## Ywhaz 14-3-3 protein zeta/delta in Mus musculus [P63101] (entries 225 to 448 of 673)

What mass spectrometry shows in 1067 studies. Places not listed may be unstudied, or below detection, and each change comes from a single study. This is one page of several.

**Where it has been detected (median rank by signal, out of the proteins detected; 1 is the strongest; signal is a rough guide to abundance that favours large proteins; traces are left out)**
- jejunum [no. 81 of 4500 (4 studies, 44 to 94)]
- intestine [no. 94 of 6000 (4 studies, 45 to 370)]
- glomerulus [no. 78 of 4200 (5 studies, 47 to 130)]
- gonadal adipose tissue [no. 97 of 6400 (1 study)]
- colonic mucus [no. 48 of 1500 (1 study)]
- embryo head [no. 110 of 7400 (1 study)]
- ear dermis [no. 55 of 2000 (1 study)]
- Th2 cells [no. 110 of 7200 (2 studies, 37 to 180)]
- Purkinje cells [no. 66 of 2600 (1 study)]
- EpH4 cells [no. 55 of 1800 (1 study)]
- ileum (Mus musculus with Schistosoma mansoni) [no. 43 of 1100 (1 study)]
- monocytic MDSCs [no. 57 of 1900 (1 study)]
- cecal submucosal edema [no. 60 of 2100 (1 study)]
- ileum [no. 53 of 1600 (3 studies, 37 to 66)]
- small intestine epithelium [no. 87 of 4200 (2 studies, 53 to 120)]
- mammary tumor cells [no. 70 of 2800 (2 studies, 35 to 110)]
- aorta [no. 71 of 2800 (6 studies, 25 to 100)]
- bone marrow-derived macrophages [no. 81 of 3600 (13 studies, middle half 69 to 130)]
- small cell lung cancer cells [no. 100 of 5700 (1 study)]
- liver sinusoidal endothelial cells [no. 110 of 6500 (1 study)]
- macrophages [no. 100 of 5500 (2 studies, 48 to 160)]
- embryonic stem cells [no. 99 of 4900 (26 studies, middle half 72 to 170)]
- forebrain [no. 96 of 4700 (2 studies, 13 to 180)]
- cecum [no. 93 of 4200 (1 study)]
- CLU177 cells [no. 92 of 4100 (1 study)]
- embryonic fibroblasts [no. 97 of 4500 (24 studies, middle half 47 to 170)]
- IMG microglial cells [no. 130 of 7700 (2 studies, 74 to 180)]
- subcutaneous white adipose tissue [no. 110 of 5900 (2 studies, 100 to 120)]
- myeloid-derived suppressor cells [no. 28 of 340 (1 study)]
- bone marrow-derived macrophages (Mus musculus with Mycobacterium avium) [no. 71 of 2100 (1 study)]
- adipose tissue [no. 120 of 6500 (1 study)]
- gastruloids [no. 110 of 5000 (1 study)]
- colon (Mus musculus with Citrobacter rodentium) [no. 110 of 4700 (1 study)]
- Th17 cells [no. 110 of 4600 (2 studies, 40 to 170)]
- immortalized macrophages [no. 94 of 3400 (2 studies, 49 to 140)]
- small mesenteric artery [no. 53 of 1100 (1 study)]
- ventral tegmental area [no. 92 of 3200 (1 study)]
- visceral adipose tissue [no. 130 of 6300 (2 studies, 120 to 140)]
- Hoxb8-FL cells [no. 84 of 2600 (1 study)]
- lung fibroblasts [no. 140 of 7100 (1 study)]
- neural progenitor cells [no. 81 of 2400 (3 studies, 16 to 120)]
- Hoxb8-derived macrophages [no. 120 of 5100 (2 studies, 88 to 160)]
- kidney [no. 120 of 4800 (28 studies, middle half 88 to 180)]
- Pfa1 embryonic fibroblasts [no. 75 of 1900 (1 study)]
- saliva [no. 90 of 2700 (1 study)]
- back skin dermis [no. 75 of 1900 (1 study)]
- B16-F10 cells [no. 150 of 7400 (1 study)]
- hepatocellular carcinoma tumor [no. 58 of 1100 (1 study)]
- colon epithelial cells [no. 130 of 4700 (5 studies, 32 to 180)]
- fibroblasts [no. 150 of 6400 (2 studies, 44 to 250)]
- PMJ2-R cells [no. 36 of 370 (1 study)]
- NSC-34 cells [no. 150 of 6300 (1 study)]
- primary myoblasts [no. 140 of 5000 (2 studies, 120 to 150)]
- lymph node T cells [no. 160 of 7000 (1 study)]
- bone marrow pro/pre-B cells [no. 120 of 4200 (1 study)]
- thoracic aorta [no. 130 of 4400 (2 studies, 110 to 140)]
- lens [no. 110 of 3100 (2 studies, 70 to 150)]
- right atrium [no. 150 of 5500 (2 studies, 120 to 170)]
- subcutaneous adipose tissue [no. 160 of 6200 (2 studies, 150 to 170)]
- tear fluid [no. 72 of 1300 (2 studies, 60 to 84)]
- tail tendon [no. 99 of 2300 (1 study)]
- primary hepatocytes [no. 150 of 4900 (2 studies)]
- femur [no. 130 of 3700 (2 studies, 47 to 210)]
- lens fiber cells [no. 100 of 2300 (1 study)]
- superior mesenteric artery [no. 110 of 2400 (1 study)]
- oocytes and preimplantation embryos [no. 110 of 2600 (1 study)]
- spinal cord neural stem cells [no. 160 of 5400 (1 study)]
- BMA3.1A7 cells [no. 160 of 5500 (1 study)]
- aortic arch [no. 92 of 1700 (3 studies, 59 to 150)]
- cortical astrocytes [no. 140 of 3900 (2 studies, 38 to 240)]
- MC3T3 cells [no. 50 of 480 (1 study)]
- RAW264.7 cells [no. 140 of 3800 (6 studies, 70 to 280)]
- kidney tubules [no. 180 of 6100 (2 studies, 160 to 210)]
- left atrium [no. 170 of 5300 (2 studies, 160 to 190)]
- periodontal ligament [no. 54 of 500 (1 study)]
- type II pneumocytes [no. 98 of 1600 (1 study)]
- muscle stem cells [no. 190 of 5900 (2 studies, 67 to 310)]
- epididymal white adipose tissue [no. 170 of 4600 (4 studies, 120 to 240)]
- muscle satellite cells [no. 140 of 2700 (1 study)]
- diaphragm [no. 210 of 6100 (1 study)]
- lacrimal gland [no. 100 of 1500 (1 study)]
- cornea [no. 86 of 1000 (2 studies, 74 to 98)]
- alveolar type 2 cells [no. 170 of 3700 (1 study)]
- J774A.1 cells [no. 170 of 3200 (2 studies, 140 to 190)]
- immortalized bone marrow-derived macrophages [no. 200 of 4300 (4 studies, 160 to 280)]
- lymph node fibroblastic reticular cells [no. 170 of 2800 (1 study)]
- cardiac endothelial cells [no. 150 of 2100 (1 study)]
- kidney (Mus musculus with Mouse kidney parvovirus) [no. 150 of 2100 (1 study)]
- pancreas [no. 230 of 4800 (4 studies, 110 to 280)]
- B16 cells [no. 250 of 5600 (1 study)]
- cornea (Mus musculus with Homo sapiens) [no. 99 of 830 (1 study)]
- right ventricle [no. 240 of 4800 (4 studies, 120 to 320)]
- flexor digitorum brevis muscle [no. 140 of 1700 (1 study)]
- lung endothelial cells [no. 100 of 900 (1 study)]
- left ventricle [no. 240 of 4600 (7 studies, 140 to 380)]
- spinal cord stem cell cultures [no. 260 of 4900 (1 study)]
- pulmonary artery smooth muscle cells [no. 180 of 2200 (1 study)]
- embryonic heart ventricle [no. 86 of 500 (1 study)]
- aortic root [no. 200 of 2400 (1 study)]
- trachea [no. 140 of 1300 (1 study)]
- seminal vesicle [no. 96 of 560 (1 study)]
- ML-1 cells [no. 340 of 7000 (1 study)]
- KP-1 cells [no. 250 of 3600 (1 study)]
- intestinal villus [no. 130 of 1000 (1 study)]
- gonadal white adipose tissue [no. 140 of 1000 (1 study)]
- soleus muscle [no. 250 of 3500 (8 studies, middle half 240 to 290)]
- intestinal smooth muscle [no. 130 of 960 (1 study)]
- intestinal crypts [no. 260 of 3800 (2 studies, 75 to 440)]
- LLC cells [no. 310 of 5500 (1 study)]
- skeletal muscle endothelial cells [no. 120 of 810 (1 study)]
- amniotic fluid [no. 100 of 530 (1 study)]
- TtT/GF cells [no. 190 of 2000 (1 study)]
- bone marrow myeloid cells [no. 75 of 300 (1 study)]
- synovial fluid [no. 200 of 2000 (1 study)]
- brown adipose tissue [no. 280 of 3800 (12 studies, middle half 250 to 300)]
- carotid artery [no. 82 of 300 (1 study)]
- rectus femoris muscle [no. 250 of 2700 (1 study)]
- gastric epithelial cells [no. 320 of 4400 (1 study)]
- MH22a cells [no. 390 of 6300 (1 study)]
- heart infarct border zone [no. 270 of 2900 (1 study)]
- bronchoalveolar lavage fluid [no. 90 of 320 (5 studies, 36 to 130)]
- liver [no. 340 of 4400 (98 studies, middle half 230 to 440)]
- heart [no. 300 of 3300 (37 studies, middle half 220 to 390)]
- hepatocytes [no. 310 of 3600 (6 studies, 100 to 780)]
- Y1 cells [no. 310 of 3400 (1 study)]
- colon epithelium (Mus musculus with Citrobacter rodentium) [no. 430 of 6300 (1 study)]
- heart left ventricle [no. 300 of 2900 (7 studies, 120 to 930)]
- feces (microbial community with Mus musculus) [no. 98 of 310 (3 studies, 27 to 150)]
- triceps brachii muscle [no. 250 of 2000 (1 study)]
- ascites [no. 220 of 1500 (2 studies, 160 to 270)]
- extensor digitorum longus muscle [no. 350 of 3400 (2 studies, 270 to 430)]
- humerus [no. 100 of 240 (1 study)]
- Renca cells [no. 200 of 920 (1 study)]
- heart endothelial cells [no. 190 of 820 (1 study)]
- gastrocnemius muscle [no. 360 of 2700 (7 studies, 260 to 800)]
- skeletal muscle [no. 390 of 3000 (18 studies, middle half 280 to 470)]
- J774A.1 cells (Mus musculus with Mycobacterium smegmatis) [no. 150 of 430 (1 study)]
- E0771 cells [no. 550 of 6000 (1 study)]
- quadriceps muscle [no. 420 of 3100 (3 studies, 280 to 790)]
- lineage-negative bone marrow cells [no. 490 of 4000 (1 study)]
- cerebrospinal fluid [no. 240 of 900 (8 studies, middle half 190 to 250)]
- muscle [no. 380 of 2200 (2 studies, 350 to 410)]
- reticulocytes [no. 370 of 2000 (1 study)]
- dendritic cells [no. 200 of 560 (1 study)]
- intestinal crypt (Paneth cell-enriched) [no. 270 of 1000 (1 study)]
- tibialis anterior muscle [no. 380 of 1900 (4 studies, 250 to 830)]
- cardiomyocytes [no. 350 of 1600 (4 studies, 320 to 440)]
- N9 microglia [no. 700 of 6300 (1 study)]
- oral lavage [no. 130 of 200 (1 study)]
- tendon [no. 520 of 3000 (2 studies, 440 to 610)]
- urine [no. 250 of 610 (5 studies, 140 to 450)]
- blood plasma [no. 310 of 840 (10 studies, middle half 300 to 460)]
- blood plasma (Mus musculus with Candida albicans) [no. 240 of 450 (1 study)]
- efferent mesenteric lymph [no. 220 of 350 (1 study)]
- skeletal muscle fibers [no. 510 of 1700 (2 studies, 360 to 650)]
- blood serum [no. 380 of 840 (3 studies, 250 to 490)]
- mammary xenograft tumor (Homo sapiens with Mus musculus) [no. 1200 of 8100 (1 study)]
- cecal contents (microbial community with Mus musculus) [no. 610 of 1800 (1 study)]
- muscle-tendon junction [no. 880 of 3400 (1 study)]
- dorsal root ganglion macrophages [no. 720 of 1900 (1 study)]
- feces [no. 540 of 990 (1 study)]
- activated CD4+ T cells [no. 1700 of 4600 (2 studies, 1600 to 1800)]

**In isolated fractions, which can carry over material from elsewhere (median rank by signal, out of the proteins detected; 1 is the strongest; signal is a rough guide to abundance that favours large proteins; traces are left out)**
- cortical neuron neurites, neurites [no. 2 of 4500 (1 study)]
- cortical cultures, culture medium (Mus musculus with Human alphaherpesvirus 1) [no. 2 of 2600 (1 study)]
- cortical neuron soma, soma [no. 3 of 5800 (1 study)]
- cortical cultures, culture medium [no. 2 of 2500 (1 study)]
- cerebral cortex, cytosol [no. 11 of 8200 (1 study)]
- hippocampus, soluble fraction [no. 5 of 1500 (1 study)]
- hippocampus, cytosol [no. 12 of 7800 (1 study)]
- iKras PDAC cells, OOPS organic phase [no. 12 of 2600 (1 study)]
- E0771 LM2 cells, plasma membrane [no. 14 of 3300 (1 study)]
- frontal cortex, synaptosomes [no. 16 of 3000 (1 study)]
- C2C12 cells, cytoplasm [no. 26 of 6900 (1 study)]
- gonadal white adipocytes, culture medium [no. 29 of 6900 (1 study)]
- bone marrow neutrophils, neutrophil extracellular traps (Mus musculus with SFTS virus) [no. 23 of 4200 (1 study)]
- astrocytes, culture medium [no. 21 of 3400 (1 study)]
- hippocampus, senile plaques [no. 6 of 250 (1 study)]
- brain, amyloid plaques [no. 10 of 610 (1 study)]
- Neuro-2a cells, soluble fraction [no. 15 of 1300 (1 study)]
- pancreatic cancer cells, culture medium [no. 23 of 2800 (1 study)]
- bone marrow neutrophils, neutrophil extracellular traps [no. 31 of 4600 (1 study)]
- cytotoxic T cells, culture medium [no. 15 of 1000 (1 study)]
- striatum, synaptosomes [no. 31 of 4300 (2 studies, 30 to 32)]
- hippocampus, plaque penumbra 2 [no. 10 of 440 (1 study)]
- MIN6 cells, culture medium [no. 16 of 1100 (1 study)]
- cerebral cortex, synaptosomes [no. 35 of 4800 (3 studies, 21 to 69)]
- inferior colliculus, synaptosome-enriched P2 fraction [no. 35 of 4700 (1 study)]
- cancer-associated fibroblasts, culture medium [no. 30 of 3400 (1 study)]
- brain microvessels, microvascular fragments [no. 49 of 9100 (1 study)]
- Renca cells, extracellular vesicles [no. 15 of 840 (1 study)]
- small intestinal epithelial cells, cytosol [no. 37 of 4900 (1 study)]
- striatum, extracellular vesicles [no. 15 of 790 (1 study)]
- bone marrow, cytoplasm [no. 47 of 7300 (1 study)]
- 9091 pancreatic cancer cells, culture medium [no. 30 of 2700 (1 study)]
- MH-S cells, extracellular vesicles [no. 38 of 4300 (1 study)]
- cerebellum, synaptic membranes [no. 32 of 3000 (1 study)]
- hippocampus, plaque penumbra 1 [no. 11 of 360 (1 study)]
- brain endothelial cells, culture medium [no. 27 of 2000 (1 study)]
- striatum synaptosomes, synaptosomes [no. 31 of 2500 (1 study)]
- bone marrow c-Kit+ cells, culture medium [no. 20 of 1000 (1 study)]
- hippocampus, P2 membrane fraction [no. 35 of 2900 (1 study)]
- brain, mitochondria [no. 32 of 2400 (3 studies, 26 to 64)]
- MC38 cells, culture medium [no. 28 of 1800 (1 study)]
- hippocampus, synaptosomes [no. 44 of 3900 (6 studies, 26 to 69)]
- synaptosomes [no. 34 of 2300 (2 studies, 32 to 35)]
- cortical neurons, axons [no. 24 of 1100 (1 study)]
- brain, synaptoneurosomes [no. 47 of 4300 (1 study)]
- primary neurons, culture medium [no. 16 of 470 (1 study)]
- embryonic fibroblasts, cytoplasm [no. 33 of 2000 (1 study)]
- 4T1 cells, small extracellular vesicles [no. 43 of 3300 (2 studies, 34 to 52)]
- MIN6 cells, extracellular vesicles [no. 26 of 1100 (1 study)]
- T-cell blasts, T-cell immunological synaptosomes [no. 53 of 3300 (1 study)]
- brain, synaptosomes [no. 40 of 1800 (1 study)]
- cerebellar neurons, axons [no. 32 of 1100 (1 study)]
- dental epithelium, nucleus [no. 44 of 2000 (1 study)]
- T cells, extracellular vesicles [no. 25 of 620 (1 study)]
- striatum, crude synaptosomes [no. 29 of 830 (1 study)]
- brain, nucleus [no. 56 of 3100 (1 study)]
- TKE2 cells, extracellular vesicles [no. 35 of 1200 (1 study)]
- lung, nuclear extract [no. 88 of 7400 (1 study)]
- brain, synaptic vesicles [no. 58 of 3100 (1 study)]
- stem cells, chromatin [no. 68 of 4300 (1 study)]
- brain and spinal cord, myelin [no. 69 of 4400 (1 study)]
- mast cells, secretome [no. 20 of 340 (1 study)]